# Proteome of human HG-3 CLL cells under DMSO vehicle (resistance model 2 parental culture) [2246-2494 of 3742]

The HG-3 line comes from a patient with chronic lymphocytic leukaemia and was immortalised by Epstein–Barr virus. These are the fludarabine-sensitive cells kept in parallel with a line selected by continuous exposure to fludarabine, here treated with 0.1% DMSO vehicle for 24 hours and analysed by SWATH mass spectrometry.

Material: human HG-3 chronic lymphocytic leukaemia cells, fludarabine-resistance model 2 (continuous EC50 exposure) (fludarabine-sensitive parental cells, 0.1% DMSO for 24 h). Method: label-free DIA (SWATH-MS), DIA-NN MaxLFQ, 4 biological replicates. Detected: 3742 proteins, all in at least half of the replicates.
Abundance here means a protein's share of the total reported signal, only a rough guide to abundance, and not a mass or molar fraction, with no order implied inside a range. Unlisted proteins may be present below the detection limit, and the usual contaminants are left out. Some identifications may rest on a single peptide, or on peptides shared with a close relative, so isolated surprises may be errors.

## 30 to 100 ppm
gene	name
AAGAB	Alpha- and gamma-adaptin-binding protein p34
AARS2	Alanine--tRNA ligase, mitochondrial
ABCB7	Iron-sulfur clusters transporter ABCB7, mitochondrial
ABCD3	ATP-binding cassette sub-family D member 3
ABHD16A	Phosphatidylserine lipase ABHD16A
ACO1	Cytoplasmic aconitate hydratase
ACSF3	Malonate--CoA ligase ACSF3, mitochondrial
ADD1	Alpha-adducin
ADPRS	ADP-ribosylhydrolase ARH3
ALG5	Dolichyl-phosphate beta-glucosyltransferase
ANAPC4	Anaphase-promoting complex subunit 4
ARFGAP3	ADP-ribosylation factor GTPase-activating protein 3
ARIH1	E3 ubiquitin-protein ligase ARIH1
ARMC10	Armadillo repeat-containing protein 10
ARMC6	Armadillo repeat-containing protein 6
ARMCX3	Armadillo repeat-containing X-linked protein 3
ATAD2	ATPase family AAA domain-containing protein 2
ATP6V0A1	V-type proton ATPase 116 kDa subunit a 1
AUP1	Lipid droplet-regulating VLDL assembly factor AUP1
BAZ1A	Bromodomain adjacent to zinc finger domain protein 1A
BCL10	B-cell lymphoma/leukemia 10
BNIP1	Vesicle transport protein SEC20
C11orf54	Ester hydrolase C11orf54
CARMIL2	Capping protein, Arp2/3 and myosin-I linker protein 2
CASP8	Caspase-8
CAST	Calpastatin
CBL	E3 ubiquitin-protein ligase CBL
CCDC47	PAT complex subunit CCDC47
CCDC88B	Coiled-coil domain-containing protein 88B
CDC23	Cell division cycle protein 23 homolog
CDC42BPG	Serine/threonine-protein kinase MRCK gamma
CDIPT	CDP-diacylglycerol--inositol 3-phosphatidyltransferase
CDK12	Cyclin-dependent kinase 12
CHD3	Chromodomain-helicase-DNA-binding protein 3
CHDH	Choline dehydrogenase, mitochondrial
CHMP7	Charged multivesicular body protein 7
CIAO2A	Cytosolic iron-sulfur assembly component 2A
CISD1	CDGSH iron-sulfur domain-containing protein 1
CMAS	N-acylneuraminate cytidylyltransferase
CNN3	Calponin-3
COPS6	COP9 signalosome complex subunit 6
CSNK1A1	Casein kinase I isoform alpha
CUL4B	Cullin-4B
CYLD	Ubiquitin carboxyl-terminal hydrolase CYLD
DCAF1	DDB1- and CUL4-associated factor 1
DCUN1D1	DCN1-like protein 1
DDX20	Probable ATP-dependent RNA helicase DDX20
DDX49	Probable ATP-dependent RNA helicase DDX49
DDX51	ATP-dependent RNA helicase DDX51
DHODH	Dihydroorotate dehydrogenase (quinone), mitochondrial
DHX8	ATP-dependent RNA helicase DHX8
DIP2B	Disco-interacting protein 2 homolog B
DIS3L2	DIS3-like exonuclease 2
DNAJC17	DnaJ homolog subfamily C member 17
DOCK11	Dedicator of cytokinesis protein 11
DPP9	Dipeptidyl peptidase 9
DUSP12	Dual specificity protein phosphatase 12
EBP	3-beta-hydroxysteroid-Delta(8),Delta(7)-isomerase
EEFSEC	Selenocysteine-specific elongation factor
EIF1AD	Probable RNA-binding protein EIF1AD
EIF2S3	Eukaryotic translation initiation factor 2 subunit 3
ELF1	ETS-related transcription factor Elf-1
ENDOD1	Endonuclease domain-containing 1 protein
ENY2	Transcription and mRNA export factor ENY2
EPB41L2	Band 4.1-like protein 2
EPS15	Epidermal growth factor receptor substrate 15
ERCC2	General transcription and DNA repair factor IIH helicase subunit XPD
ERGIC3	Endoplasmic reticulum-Golgi intermediate compartment protein 3
EVL	Ena/VASP-like protein
EXOSC8	Exosome complex component RRP43
FAM107B	Protein FAM107B
FHOD1	FH1/FH2 domain-containing protein 1
FLYWCH2	FLYWCH family member 2
GBF1	Golgi-specific brefeldin A-resistance guanine nucleotide exchange factor 1
GEMIN4	Gem-associated protein 4
GIT2	ARF GTPase-activating protein GIT2
GMIP	GEM-interacting protein
GOLGA3	Golgin subfamily A member 3
GOLPH3	Golgi phosphoprotein 3
GON7	EKC/KEOPS complex subunit GON7
GPN1	GPN-loop GTPase 1
GPSM3	G-protein-signaling modulator 3
GPX4	Phospholipid hydroperoxide glutathione peroxidase GPX4
GSK3A	Glycogen synthase kinase-3 alpha
GSKIP	GSK3B-interacting protein
GTF2E1	General transcription factor IIE subunit 1
GTF3C4	General transcription factor 3C polypeptide 4
GTPBP1	GTP-binding protein 1
GTPBP10	GTP-binding protein 10
HEBP2	Heme-binding protein 2
HIRIP3	HIRA-interacting protein 3
HK2	Hexokinase-2
HLA-DPA1	HLA class II histocompatibility antigen, DP alpha 1 chain
HM13	Signal peptide peptidase
HMGCL	Hydroxymethylglutaryl-CoA lyase, mitochondrial
HNRNPLL	Heterogeneous nuclear ribonucleoprotein L-like
HPS5	BLOC-2 complex member HPS5
IGF2R	Cation-independent mannose-6-phosphate receptor
ILK	Scaffold protein ILK
INPPL1	Phosphatidylinositol 3,4,5-trisphosphate 5-phosphatase 2
ISCU	Iron-sulfur cluster assembly enzyme ISCU
ISOC2	Isochorismatase domain-containing protein 2
ITGB1	Integrin beta-1
IVD	Isovaleryl-CoA dehydrogenase, mitochondrial
IWS1	Protein IWS1 homolog
KGD4	Alpha-ketoglutarate dehydrogenase component 4
LACTB	Serine beta-lactamase-like protein LACTB, mitochondrial
LARP4	La-related protein 4
LDAH	Lipid droplet-associated hydrolase
LGALS3	Galectin-3
LIG3	DNA ligase 3
LNPK	Endoplasmic reticulum junction formation protein lunapark
LRCH3	DISP complex protein LRCH3
MED14	Mediator of RNA polymerase II transcription subunit 14
METAP1	Methionine aminopeptidase 1
MLH1	DNA mismatch repair protein Mlh1
MLLT6	Protein AF-17
MMGT1	ER membrane protein complex subunit 5
MOB2	MOB kinase activator 2
MRM3	rRNA methyltransferase 3, mitochondrial
MRPL40	Large ribosomal subunit protein mL40
MRPS10	Small ribosomal subunit protein uS10m
MRPS15	Small ribosomal subunit protein uS15m
MRPS9	Small ribosomal subunit protein uS9m
MTPAP	Poly(A) RNA polymerase, mitochondrial
MTX2	Metaxin-2
MYO1C	Unconventional myosin-Ic
NAA20	N-alpha-acetyltransferase 20
NAA35	N-alpha-acetyltransferase 35, NatC auxiliary subunit
NBEAL2	Neurobeachin-like protein 2
NDUFA11	NADH dehydrogenase [ubiquinone] 1 alpha subcomplex subunit 11
NDUFB3	NADH dehydrogenase [ubiquinone] 1 beta subcomplex subunit 3
NDUFB9	NADH dehydrogenase [ubiquinone] 1 beta subcomplex subunit 9
NDUFS6	NADH dehydrogenase [ubiquinone] iron-sulfur protein 6, mitochondrial
NFATC2	Nuclear factor of activated T-cells, cytoplasmic 2
NFKBIA	NF-kappa-B inhibitor alpha
NFU1	NFU1 iron-sulfur cluster scaffold homolog, mitochondrial
NIPBL	Nipped-B-like protein
NIPSNAP1	Protein NipSnap homolog 1
NQO1	NAD(P)H dehydrogenase [quinone] 1
NRBP1	Nuclear receptor-binding protein
NSMCE1	Non-structural maintenance of chromosomes element 1 homolog
NSUN5	28S rRNA (cytosine-C(5))-methyltransferase
NUDT16L1	Tudor-interacting repair regulator protein
NUFIP2	FMR1-interacting protein NUFIP2
OGFR	Opioid growth factor receptor
OVCA2	Esterase OVCA2
PAK1IP1	p21-activated protein kinase-interacting protein 1
PAPOLA	Poly(A) polymerase alpha
PARN	Poly(A)-specific ribonuclease PARN
PATL1	Protein PAT1 homolog 1
PBRM1	Protein polybromo-1
PCBP3	Poly(rC)-binding protein 3
PDK1	[Pyruvate dehydrogenase (acetyl-transferring)] kinase isozyme 1, mitochondrial
PDPR	Pyruvate dehydrogenase phosphatase regulatory subunit, mitochondrial
PEX14	Peroxisomal membrane protein PEX14
PIK3C3	Phosphatidylinositol 3-kinase catalytic subunit type 3
PIK3R4	Phosphoinositide 3-kinase regulatory subunit 4
PITRM1	Presequence protease, mitochondrial
PKN1	Serine/threonine-protein kinase N1
PMF1	Polyamine-modulated factor 1
POLD3	DNA polymerase delta subunit 3
POLR1F	DNA-directed RNA polymerase I subunit RPA43
POLR2G	DNA-directed RNA polymerase II subunit RPB7
POP1	Ribonucleases P/MRP protein subunit POP1
PPP4R3A	Serine/threonine-protein phosphatase 4 regulatory subunit 3A
PPP6R3	Serine/threonine-protein phosphatase 6 regulatory subunit 3
PRIM1	DNA primase small subunit
PRP4K	Serine/threonine-protein kinase PRP4 homolog
PRPF4	U4/U6 small nuclear ribonucleoprotein Prp4
PSMD10	26S proteasome non-ATPase regulatory subunit 10
PSME3IP1	PSME3-interacting protein
PSMF1	Proteasome inhibitor PI31 subunit
PTGES2	Prostaglandin E synthase 2
PTPRCAP	Protein tyrosine phosphatase receptor type C-associated protein
RAB29	Ras-related protein Rab-7L1
RABGEF1	Rab5 GDP/GTP exchange factor
RAP1GDS1	Rap1 GTPase-GDP dissociation stimulator 1
RBBP5	Retinoblastoma-binding protein 5
RBM22	Pre-mRNA-splicing factor RBM22
RBM6	RNA-binding protein 6
RGS14	Regulator of G-protein signaling 14
RNGTT	mRNA-capping enzyme
RP2	Protein XRP2
RPP30	Ribonuclease P protein subunit p30
RRAS2	Ras-related protein R-Ras2
RSL1D1	Ribosomal L1 domain-containing protein 1
RSRC2	Arginine/serine-rich coiled-coil protein 2
RTF2	Replication termination factor 2
RWDD4	RWD domain-containing protein 4
SAAL1	Protein SAAL1
SAMD9	Sterile alpha motif domain-containing protein 9
SCPEP1	Retinoid-inducible serine carboxypeptidase
SEC24B	Protein transport protein Sec24B
SEL1L	Protein sel-1 homolog 1
SETD1A	Histone-lysine N-methyltransferase SETD1A
SHMT1	Serine hydroxymethyltransferase, cytosolic
SLC30A7	Zinc transporter 7
SMARCA4	SWI/SNF-related matrix-associated actin-dependent regulator of chromatin subfamily A member 4
SNRNP27	U4/U6.U5 small nuclear ribonucleoprotein 27 kDa protein
SNRPD1	Small nuclear ribonucleoprotein Sm D1
SNX17	Sorting nexin-17
SNX6	Sorting nexin-6
SSU72	RNA polymerase II subunit A C-terminal domain phosphatase SSU72
STING1	Stimulator of interferon genes protein
STX4	Syntaxin-4
STX6	Syntaxin-6
STXBP2	Syntaxin-binding protein 2
SUCLA2	Succinate--CoA ligase [ADP-forming] subunit beta, mitochondrial
SUN2	SUN domain-containing protein 2
SZRD1	SUZ RNA-binding domain-containing
TASOR	Protein TASOR
TBC1D10C	Carabin
TBC1D5	TBC1 domain family member 5
TBK1	Serine/threonine-protein kinase TBK1
TGFBRAP1	Transforming growth factor-beta receptor-associated protein 1
THUMPD3	tRNA (guanine(6)-N(2))-methyltransferase THUMP3
TIMM22	Mitochondrial import inner membrane translocase subunit Tim22
TK1	Thymidine kinase, cytosolic
TMEM165	Putative divalent cation/proton antiporter TMEM165
TMSB10	Thymosin beta-10
TMX3	Protein disulfide-isomerase TMX3
TNIP1	TNFAIP3-interacting protein 1
TP53BP1	TP53-binding protein 1
TRAPPC6B	Trafficking protein particle complex subunit 6B
TRIP12	E3 ubiquitin-protein ligase TRIP12
TRIR	Telomerase RNA component interacting RNase
TRMT61A	tRNA (adenine(58)-N(1))-methyltransferase catalytic subunit TRMT61A
TTF2	Transcription termination factor 2
TXNDC12	Thioredoxin domain-containing protein 12
TYK2	Non-receptor tyrosine-protein kinase TYK2
UBE2O	(E3-independent) E2 ubiquitin-conjugating enzyme
UBE4A	Ubiquitin conjugation factor E4 A
UNC119B	Protein unc-119 homolog B
UPF2	Regulator of nonsense transcripts 2
USP8	Ubiquitin carboxyl-terminal hydrolase 8
VPS11	Vacuolar protein sorting-associated protein 11 homolog
WASHC3	WASH complex subunit 3
WASHC5	WASH complex subunit 5
WDHD1	WD repeat and HMG-box DNA-binding protein 1
WDR4	tRNA (guanine-N(7)-)-methyltransferase non-catalytic subunit WDR4
WDR74	WD repeat-containing protein 74
XPNPEP3	Xaa-Pro aminopeptidase 3
XPO4	Exportin-4
XRCC4	DNA repair protein XRCC4
YIPF3	Protein YIPF3
YTHDF1	YTH domain-containing family protein 1
ZC3H4	Zinc finger CCCH domain-containing protein 4
ZW10	Centromere/kinetochore protein zw10 homolog